# TG 16:0_18:1_18:1

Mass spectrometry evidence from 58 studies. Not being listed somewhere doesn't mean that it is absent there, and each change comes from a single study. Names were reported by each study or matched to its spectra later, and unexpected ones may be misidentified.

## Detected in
• liver (Mus musculus) — 6 studies
• blood plasma (Homo sapiens) — 4 studies
• blood serum (Homo sapiens) — 3 studies
• blood serum (Mus musculus) — 3 studies
• left ventricle (Homo sapiens) — 2 studies
• MIA PaCa-2 cells (Homo sapiens) — 2 studies
• brain (Mus musculus) — 2 studies
• ear skin (Mus musculus) — 2 studies
• heart (Mus musculus) — 2 studies
• blood plasma (Mus musculus) — 2 studies
• basal ganglia (Mus musculus) — 2 studies
• cerebellum (Mus musculus) — 2 studies
• cerebral cortex (Mus musculus) — 2 studies
• hippocampus (Mus musculus) — 2 studies
• hypothalamus (Mus musculus) — 2 studies
• medulla (Mus musculus) — 2 studies
• midbrain (Mus musculus) — 2 studies
• olfactory bulb (Mus musculus) — 2 studies
• pons (Mus musculus) — 2 studies
• thalamus (Mus musculus) — 2 studies
• lung (Mus musculus) — 2 studies
• right ventricle (Ovis aries) — 2 studies
• whole organism (Caenorhabditis elegans) — 1 study
• Abram cells (Canis lupus familiaris) — 1 study
• Angus cells (Canis lupus familiaris) — 1 study
• C2 cells (Canis lupus familiaris) — 1 study
• CML10C2 cells (Canis lupus familiaris) — 1 study
• CML6M cells (Canis lupus familiaris) — 1 study
• CMT12 cells (Canis lupus familiaris) — 1 study
• CMT27 cells (Canis lupus familiaris) — 1 study
• D17 cells (Canis lupus familiaris) — 1 study
• Den-HSA cells (Canis lupus familiaris) — 1 study
• Gracie cells (Canis lupus familiaris) — 1 study
• HMPOS cells (Canis lupus familiaris) — 1 study
• Jones cells (Canis lupus familiaris) — 1 study
• Moresco cells (Canis lupus familiaris) — 1 study
• OSA8 cells (Canis lupus familiaris) — 1 study
• Tyler1 cells (Canis lupus familiaris) — 1 study
• Tyler2 cells (Canis lupus familiaris) — 1 study
• Yamane cells (Canis lupus familiaris) — 1 study
• skeletal muscle (Danio rerio) — 1 study
• head (Drosophila melanogaster) — 1 study
• latex (Hevea brasiliensis) — 1 study
• latex (Hevea guianensis) — 1 study
• latex (Hevea pauciflora) — 1 study
• latex (Hevea spruceana) — 1 study
• HEK293 cells (Homo sapiens) — 1 study
• dried blood spots (Homo sapiens) — 1 study
• CD4+ T cells (Homo sapiens) — 1 study
• subcutaneous adipose tissue (Homo sapiens) — 1 study
• visceral adipose tissue (Homo sapiens) — 1 study
• bone (Homo sapiens) — 1 study
• superior frontal grey matter (Homo sapiens) — 1 study
• superior frontal white matter (Homo sapiens) — 1 study
• superior parietal grey matter (Homo sapiens) — 1 study
• superior parietal white matter (Homo sapiens) — 1 study
• A375 cells (Homo sapiens) — 1 study
• HCT116 spheroids (Homo sapiens) — 1 study
• HT-29 spheroids (Homo sapiens) — 1 study
• U2OS cells (Homo sapiens) — 1 study
• PANC-1 cells (Homo sapiens) — 1 study
• feces (Homo sapiens) — 1 study
• Hep3B cells (Homo sapiens) — 1 study
• dorsolateral prefrontal cortex (Homo sapiens) — 1 study
• adipocyte spheroids (Homo sapiens) — 1 study
• C2C12 cells (Mus musculus) — 1 study
• adrenal gland (Mus musculus) — 1 study
• brown adipose tissue (Mus musculus) — 1 study
• eye (Mus musculus) — 1 study
• feces (Mus musculus) — 1 study
• kidney (Mus musculus) — 1 study
• skeletal muscle (Mus musculus) — 1 study
• small intestine (Mus musculus) — 1 study
• testis (Mus musculus) — 1 study
• white adipose tissue (Mus musculus) — 1 study
• gastroesophageal junction (Mus musculus) — 1 study
• blood serum (Mus musculus with Toxoplasma gondii) — 1 study
• lung (Mus musculus with Mycobacterium tuberculosis) — 1 study
• adipose tissue (Mus musculus) — 1 study
• inguinal adipose tissue (Mus musculus) — 1 study
• perigonadal adipose tissue (Mus musculus) — 1 study
• bone marrow myeloid cells (Mus musculus) — 1 study
• liver tumor (Mus musculus) — 1 study
• CD8+ T cells (Mus musculus) — 1 study
• mPDAC1 cells (Mus musculus) — 1 study
• pancreatic tumor cancer cells (Mus musculus) — 1 study
• pancreatic cancer cells (Mus musculus) — 1 study
• bone marrow-derived macrophages (Mus musculus) — 1 study
• perigonadal white adipose tissue (Mus musculus) — 1 study
• blood serum (Rattus norvegicus) — 1 study
• kidney (Rattus norvegicus) — 1 study
• lung (Rattus norvegicus) — 1 study

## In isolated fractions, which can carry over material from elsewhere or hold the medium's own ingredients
• endothelial cells, extracellular vesicles (Mus musculus) — 1 study
• heart, mitochondria (Mus musculus) — 1 study
• skeletal muscle, mitochondria (Mus musculus) — 1 study
• blood plasma, lipoprotein fractions (Mus musculus) — 1 study

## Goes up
• Alport syndrome vs healthy control, in blood plasma of adult human donors: 1.6-fold (n=20)
• diabetic kidney disease vs healthy control, in blood plasma of adult human donors: 2-fold (n=15)
• LPS plus IFNγ vs untreated, in bone marrow-derived macrophages from mice: 17-fold (n=4)
• diabetes vs non-diabetic controls, in dried blood spots from older men: 1.8-fold (n=5)
• PFOA vs vehicle, in liver of female humanized PPARa mice: 2.7-fold (n=6)
• PFOA vs vehicle, in liver of male humanized PPARa mice: 3.9-fold (n=5)
• 3 days after induction of differentiation vs preadipocytes, in primary human subcutaneous white preadipocytes expanded in culture and differentiated into adipocytes: 2.8-fold (n=3)
• dimerizer (24 h) vs untreated, in human U2OS osteosarcoma cells expressing Dmr-PERK: 1.9-fold (n=3)

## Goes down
• swim training (4 weeks) vs non-swimming, in blood plasma of adult male FVB/N mice: 1.6-fold (n=6)
• pansteatitis-affected vs healthy, in males, in plasma of wild male Mozambique tilapia: 2-fold (n=13)
• whole-body Gclc knockout vs wild type, both tamoxifen-treated, in serum of adult mice: 8.8-fold (n=4)
• Spade vs wild type at 8 weeks, in ear skin of mice at 8 weeks of age: 1.5-fold (n=4)
• Spade vs wild type at 10 weeks, in ear skin of mice at 10 weeks of age: 3.4-fold (n=3)
• 12 weeks after Mycobacterium tuberculosis infection vs uninfected, in lung of adult female BALB/c mice: 1.7-fold (n=5)
• lipid-depleted vs lipid-replete serum, in RPMI, in KrasG12D; Trp53-null mouse pancreatic ductal adenocarcinoma cells (mPDAC1) cultured in RPMI-1640: 1.7-fold (n=3)
• lipid-depleted vs lipid-replete serum, in TIFM, in KrasG12D; Trp53-null mouse pancreatic ductal adenocarcinoma cells (mPDAC1) cultured in TIFM: 5.1-fold (n=3)
• lipid-depleted vs lipid-replete serum, in TIFM + arginine, in KrasG12D; Trp53-null mouse pancreatic ductal adenocarcinoma cells (mPDAC1) cultured in TIFM supplemented with 1.149 mM arginine: 2.4-fold (n=3)
• day 12 vs day 2 of adulthood, control RNAi, in whole Caenorhabditis elegans worms fed RNAi bacteria: 1.6-fold (n=5)